**Bacillus subtilis Uncharacterized protein YxiF (yxiF)**

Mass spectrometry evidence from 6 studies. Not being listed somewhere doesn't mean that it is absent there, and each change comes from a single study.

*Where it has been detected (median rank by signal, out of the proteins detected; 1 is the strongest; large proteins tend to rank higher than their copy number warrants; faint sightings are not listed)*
cultured cells: no. 730 of 1700 (5 studies, 480 to 1200)
pellicle biofilm: no. 1500 of 2500 (1 study)

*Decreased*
Bacillus subtilis PY79 wild-type cells | 3% ethanol (60 min) vs untreated | 1.9-fold (n=3)
Bacillus subtilis PY79 cells with clean deletion of rsbRA-rsbS and all other stressosome components | 3% ethanol (60 min) vs untreated, in stressosome deletion strain | 2-fold (n=3)
Bacillus subtilis PY79 cells with stop codons in rsbRA and rsbS and deletion of other stressosome components | 3% ethanol (60 min) vs untreated, in rsbRA/rsbS stop-codon strain | 2.1-fold (n=3)
Bacillus subtilis cultures grown in LB medium at 37 °C | 30 min at 54 °C vs before heat shock, ymcA deletion | 2.6-fold (n=3)
Bacillus subtilis 168 cells grown in LB | transition phase vs late exponential phase, ymcA deletion | 1.6-fold (n=4)
Bacillus subtilis 168 cells grown in LB | ymcA deletion vs wild type, late exponential phase | 1.8-fold (n=4)